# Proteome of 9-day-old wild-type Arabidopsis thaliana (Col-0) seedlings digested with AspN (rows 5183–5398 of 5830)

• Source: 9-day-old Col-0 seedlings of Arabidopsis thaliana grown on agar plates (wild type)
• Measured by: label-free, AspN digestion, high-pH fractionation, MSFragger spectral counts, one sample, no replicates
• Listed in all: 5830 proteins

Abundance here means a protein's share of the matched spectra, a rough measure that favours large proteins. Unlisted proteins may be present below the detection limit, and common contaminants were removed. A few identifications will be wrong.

rank,symbol,protein,share (ppm)
5183,At3g01260,Galactose mutarotase-like superfamily protein,20
5184,At2g40770,"RING-finger, DEAD-like helicase, PHD and SNF2 domain-containing protein",20
5185,At5g04060,Probable methyltransferase PMT7,20
5186,ILA,Protein ILITYHIA,20
5187,SUVH1,"Histone-lysine N-methyltransferase, H3 lysine-9 specific SUVH1",20
5188,PYL5,Abscisic acid receptor PYL5,20
5189,PER4,Peroxidase 4,20
5190,At5g06590,Uncharacterized protein,20
5191,At1g65280,DNAJ heat shock N-terminal domain-containing protein,20
5192,TMN9,Transmembrane 9 superfamily member 9,20
5193,GAUT4,Probable galacturonosyltransferase 4,20
5194,At1g23710,At1g23710,20
5195,AKRP,"Ankyrin repeat domain-containing protein, chloroplastic",20
5196,At3g02420,AT3g02420/F16B3_5,20
5197,OCT1,"Mitochondrial intermediate peptidase, mitochondrial",20
5198,FPS1,"Farnesyl pyrophosphate synthase 1, mitochondrial",20
5199,ADT1,"Arogenate dehydratase/prephenate dehydratase 1, chloroplastic",20
5200,At5g47830,At5g47830,20
5201,AUG5,AUGMIN subunit 5,20
5202,ATG8E,Autophagy-related protein 8e,20
5203,UPM1,"S-adenosyl-L-methionine-dependent uroporphyrinogen III methyltransferase, chloroplastic",20
5204,CYP89A5,"cytochrome P450, family 89, subfamily A, polypeptide 5",20
5205,SIA1,Sialyltransferase-like protein 1,20
5206,AXR1,NEDD8-activating enzyme E1 regulatory subunit AXR1,20
5207,CYP705A5,Cytochrome P450 705A5,20
5208,VPS2.2,Vacuolar protein sorting-associated protein 2 homolog 2,20
5209,JMJ24,E3 ubiquitin-protein ligase JMJ24,20
5210,At1g09150,(thale cress) hypothetical protein,20
5211,CpNIFS3,"Probable L-cysteine desulfhydrase, chloroplastic",20
5212,At1g03370,C2 and GRAM domain-containing protein At1g03370,20
5213,PAE6,Pectin acetylesterase 6,20
5214,At2g44570,Endoglucanase 15,20
5215,OXR3,oxidation resistance 3,20
5216,At4g36750,Probable NAD(P)H dehydrogenase (quinone) FQR1-like 2,20
5217,NNF1,"embryo defective 3006, Necessary for Nuclear Function 1",20
5218,At5g41750,Disease resistance protein-like,20
5219,COBL7,COBRA-like protein 7,20
5220,At1g30280,Chaperone DnaJ-domain superfamily protein,20
5221,PIAL2,E4 SUMO-protein ligase PIAL2,20
5222,MES9,Methylesterase 9,20
5223,LHCA4,"Chlorophyll a-b binding protein 4, chloroplastic",20
5224,At3g32930,"6,7-dimethyl-8-ribityllumazine synthase",20
5225,RBM25,RNA-binding motif protein 25,20
5226,At3g26770,Alcohol dehydrogenase-like protein,20
5227,At5g16210,AT5g16210/T21H19_130,20
5228,MED19B,Probable mediator of RNA polymerase II transcription subunit 19b,20
5229,At5g49900,Non-lysosomal glucosylceramidase,20
5230,At3g15590,"Pentatricopeptide repeat-containing protein At3g15590, mitochondrial",20
5231,WDR26,WD repeat-containing protein 26 homolog,20
5232,CLPT1,"ATP-dependent Clp protease ATP-binding subunit CLPT1, chloroplastic",20
5233,At3g14780,Callose synthase,20
5234,At4g36180,Probable LRR receptor-like serine/threonine-protein kinase At4g36180,20
5235,LAC7,Laccase-7,20
5236,At3g04760,"Pentatricopeptide repeat-containing protein At3g04760, chloroplastic",20
5237,SCPL25,Serine carboxypeptidase-like 25,20
5238,NAPRT2,Nicotinate phosphoribosyltransferase 2,20
5239,GSTU13,Glutathione S-transferase U13,20
5240,SMD3A,Small nuclear ribonucleoprotein SmD3a,20
5241,CYP76C1,Cytochrome P450 76C1,20
5242,BAT1,Brassinosteroid-related acyltransferase 1,20
5243,TIFY7,Protein TIFY 7,20
5244,LOX6,"Lipoxygenase 6, chloroplastic",20
5245,At1g66250,"Glucan endo-1,3-beta-glucosidase 2",20
5246,CIPK8,CBL-interacting serine/threonine-protein kinase 8,20
5247,KIN17,KIN17-like protein,20
5248,RASD1,RESPONSIVENESS TO ABA SALT AND DROUGHT 1,20
5249,At1g28660,GDSL esterase/lipase At1g28660,20
5250,At5g18630,Alpha/beta-Hydrolases superfamily protein,20
5251,PME6,Probable pectinesterase/pectinesterase inhibitor 6,20
5252,LAX1,Auxin transporter-like protein 1,20
5253,OVA7,"Serine--tRNA ligase, chloroplastic/mitochondrial",20
5254,PPA5,Soluble inorganic pyrophosphatase 5,20
5255,At4g21460,Ribosomal protein S24/S35,20
5256,CYP706A6,"cytochrome P450, family 706, subfamily A, polypeptide 6",20
5257,At3g28670,At3g28670,20
5258,HUA2,ENHANCER OF AG-4 protein 2,20
5259,At3g57340,J domain-containing protein,20
5260,PFD3,Prefoldin subunit 3,20
5261,UEV1B,Ubiquitin-conjugating enzyme E2 variant 1B,20
5262,CKL10,Casein kinase 1-like protein 10,20
5263,SBT1.2,Subtilisin-like protease SBT1.2,20
5264,GRF11,14-3-3-like protein GF14 omicron,20
5265,HCAR,"7-hydroxymethyl chlorophyll a reductase, chloroplastic",20
5266,At1g04780,(thale cress) hypothetical protein,20
5267,At2g36290,Alpha/beta-Hydrolases superfamily protein,20
5268,At1g15060,Alpha/beta hydrolase family protein,20
5269,HAB2,Protein phosphatase 2C 7,20
5270,At1g72550,"Phenylalanine--tRNA ligase beta subunit, cytoplasmic",20
5271,At3g46920,Kinase superfamily with octicosapeptide/Phox/Bem1p domain-containing protein,20
5272,NRPE1,DNA-directed RNA polymerase V subunit 1,20
5273,At1g71170,"Probable 3-hydroxyisobutyrate dehydrogenase-like 2, mitochondrial",20
5274,EML4,Protein EMSY-LIKE 4,20
5275,CWINV3,"Beta-fructofuranosidase, insoluble isoenzyme CWINV3",20
5276,MBP1,Myrosinase-binding protein 1,20
5277,BTL06,BCA2Â zinc finger ATL 6,20
5278,At1g13360,Uncharacterized protein,20
5279,CLF,Histone-lysine N-methyltransferase CLF,20
5280,ASR3,Trihelix transcription factor ASR3,20
5281,At2g31130,Uncharacterized protein,20
5282,U2AF65B,Splicing factor U2af large subunit B,20
5283,SNAT2,"GCN5-related N-acetyltransferase 1, chloroplastic",20
5284,PIR1,PP2CA interacting RING finger protein 1,20
5285,MES7,Methylesterase 7,20
5286,ARAC1,Rac-like GTP-binding protein ARAC1,20
5287,At1g53880,Translation initiation factor eIF2B subunit alpha,20
5288,ZW10,Centromere/kinetochore protein zw10 homolog,20
5289,At4g18970,GDSL esterase/lipase At4g18970,20
5290,HPPR4,Hydroxyphenylpyruvate reductase 4,20
5291,At3g07180,GPI transamidase component PIG-S-like protein,20
5292,At3g03330,AT3g03330/T21P5_25,20
5293,At3g10530,BING4 C-terminal domain-containing protein,20
5294,At4g22485,Bifunctional inhibitor/lipid-transfer protein/seed storage 2S albumin superfamily protein,20
5295,KIN10,SNF1-related protein kinase catalytic subunit alpha KIN10,20
5296,ABCA2,ABC transporter A family member 2,20
5297,ERF104,Ethylene-responsive transcription factor ERF104,20
5298,NAGS1,"Probable amino-acid acetyltransferase NAGS1, chloroplastic",20
5299,MCTP9,Multiple C2 domain and transmembrane region protein 9,20
5300,PFK3,ATP-dependent 6-phosphofructokinase 3,20
5301,GH3.5,Indole-3-acetic acid-amido synthetase GH3.5,20
5302,At5g64380,fructose-bisphosphatase,20
5303,CPSF73-II,Cleavage and polyadenylation specificity factor subunit 3-II,20
5304,At4g39880,Large ribosomal subunit protein uL23m,20
5305,FIS1B,Mitochondrial fission 1 protein B,20
5306,At2g20320,UDENN domain-containing protein,20
5307,SGS3,Protein SUPPRESSOR OF GENE SILENCING 3,20
5308,At1g72940,At1g72940/F3N23_14,20
5309,UBL5,Ubiquitin-like protein 5,20
5310,At5g46580,"Pentatricopeptide repeat-containing protein At5g46580, chloroplastic",20
5311,At2g47630,Serine aminopeptidase S33 domain-containing protein,20
5312,MIP3,Sec1 family domain-containing protein MIP3,20
5313,DEGP9,Protease Do-like 9,20
5314,BETAC-AD,Beta-adaptin-like protein C,20
5315,At5g14430,Probable methyltransferase PMT9,20
5316,SDH1-2,"Succinate dehydrogenase [ubiquinone] flavoprotein subunit 2, mitochondrial",20
5317,AMP1,Probable glutamate carboxypeptidase AMP1,20
5318,ACLA-3,ATP-citrate synthase alpha chain protein 3,20
5319,OXR2,oxidation resistance 2,20
5320,BCCP2,"Biotin carboxyl carrier protein of acetyl-CoA carboxylase 2, chloroplastic",20
5321,SPY,Probable UDP-N-acetylglucosamine--peptide N-acetylglucosaminyltransferase SPINDLY,20
5322,ATG2,Autophagy-related protein 2,20
5323,GXM3,Glucuronoxylan 4-O-methyltransferase 3,20
5324,MOM1,Helicase protein MOM1,20
5325,At5g65540,Transcription initiation factor TFIID subunit,20
5326,PUB13,U-box domain-containing protein 13,20
5327,PP2C46,Probable protein phosphatase 2C 46,20
5328,SDHAF4,Succinate dehydrogenase assembly factor 4,20
5329,TTL4,TPR repeat-containing thioredoxin TTL4,20
5330,NPC3,Non-specific phospholipase C3,20
5331,RF298,Putative E3 ubiquitin-protein ligase RF298,20
5332,NRP2,NAP1-related protein 2,20
5333,DIR14,Dirigent protein 14,20
5334,CNX2,"GTP 3',8-cyclase, mitochondrial",20
5335,TPPG,Probable trehalose-phosphate phosphatase G,20
5336,RPP8L4,Probable disease resistance RPP8-like protein 4,20
5337,MBP2C,Protein MICROTUBULE BINDING PROTEIN 2C,20
5338,IQD11,Protein IQ-DOMAIN 11,20
5339,BAM8,Beta-amylase 8,20
5340,DEK2,DEK domain-containing chromatin-associated protein 2,20
5341,MLO10,MLO-like protein 10,20
5342,RPOT1,"DNA-directed RNA polymerase 1, mitochondrial",20
5343,GTE9,Transcription factor GTE9,20
5344,MPK13,Mitogen-activated protein kinase 13,20
5345,MASP1,Microtubule Associated Stress Protein 1,20
5346,TUBG2,Tubulin gamma-2 chain,20
5347,At5g63680,Pyruvate kinase,20
5348,PAP15,Purple acid phosphatase 15,20
5349,XI-H,Myosin-14,20
5350,DRD1,Protein CHROMATIN REMODELING 35,20
5351,At3g62550,Adenine nucleotide alpha hydrolases-like superfamily protein,20
5352,NDX,Nodulin homeobox,20
5353,PAT19,Probable protein S-acyltransferase 19,20
5354,PYR4,"Dihydroorotase, mitochondrial",20
5355,SCPL24,Serine carboxypeptidase 24,20
5356,At2g31560,Uncharacterized protein At2g31560,20
5357,GULLO3,L-gulonolactone oxidase 3,20
5358,LCKB2,"Sphingoid long-chain bases kinase 2, mitochondrial",20
5359,At3g01790,At1g01640,20
5360,At3g15570,(thale cress) hypothetical protein,20
5361,At4g25610,C2H2-type domain-containing protein,20
5362,NAS2,Nicotianamine synthase 2,20
5363,DIR16,Dirigent protein 16,20
5364,At1g26170,ARM repeat superfamily protein,20
5365,TRM4g,tRNA methyltransferase 4g,20
5366,PME35,Probable pectinesterase/pectinesterase inhibitor 35,20
5367,AAE18,"Probable acyl-activating enzyme 18, peroxisomal",20
5368,CBL1,Calcineurin B-like protein 1,20
5369,CPK33,Calcium-dependent protein kinase 33,20
5370,IP5P2,Type I inositol polyphosphate 5-phosphatase 2,20
5371,At5g38910,Putative germin-like protein subfamily 1 member 9,20
5372,PGIP2,Polygalacturonase inhibitor 2,20
5373,APUM1,Pumilio homolog 1,20
5374,At3g15160,AP-5 complex subunit zeta-1,20
5375,GAT1_2.1,Putative glutamine amidotransferase GAT1_2.1,20
5376,COX2,Cytochrome c oxidase subunit 2,20
5377,MSH6,DNA mismatch repair protein MSH6,20
5378,SVR1,"Putative ribosomal large subunit pseudouridine synthase SVR1, chloroplastic",20
5379,At2g41900,Zinc finger CCCH domain-containing protein 30,20
5380,VIP4,Protein LEO1 homolog,20
5381,At2g19490,"DNA repair protein recA homolog 3, mitochondrial",20
5382,At5g12190,Splicing factor 3B subunit 6-like protein,20
5383,JMJ22,Arginine-specific demethylase JMJ22,20
5384,At4g24590,(thale cress) hypothetical protein,20
5385,At4g25940,Putative clathrin assembly protein At4g25940,20
5386,PBL16,Probable serine/threonine-protein kinase PBL16,20
5387,PRL1,Protein pleiotropic regulatory locus 1,20
5388,CKA4,"Casein kinase II subunit alpha-4, chloroplastic",20
5389,At3g15610,Serine-threonine kinase receptor-associated protein,20
5390,FTA,Protein farnesyltransferase/geranylgeranyltransferase type-1 subunit alpha,20
5391,PGF8,Polygalacturonase Clade F 8,20
5392,ASN3,Asparagine synthetase [glutamine-hydrolyzing] 3,20
5393,NOA1,"NO-associated protein 1, chloroplastic/mitochondrial",20
5394,At3g19895,PUB 62/63 C-terminal domain-containing protein,20
5395,At3g51330,Eukaryotic aspartyl protease family protein,20
5396,UBP18,Ubiquitin carboxyl-terminal hydrolase 18,20
5397,CALS9,Callose synthase 9,20
5398,At2g16270,Transmembrane protein,20